Phytoene synthase (BP1219) in Bordetella pertussis [Q7VYT8]

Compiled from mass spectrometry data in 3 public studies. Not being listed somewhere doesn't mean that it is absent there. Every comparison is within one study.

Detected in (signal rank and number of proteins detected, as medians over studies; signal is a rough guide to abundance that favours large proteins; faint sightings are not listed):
cultured cells: no. 1000 of 1900 (2 studies)

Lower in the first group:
hfq deletion vs wild type, both in iron-replete medium, in Bordetella pertussis Tohama I cultured in Steiner-Scholte medium: quantified only in WT iron-replete (n=4)
hfq deletion vs wild type, both in iron-depleted medium, in Bordetella pertussis Tohama I cultured in Steiner-Scholte medium: quantified only in WT iron-depleted (n=4)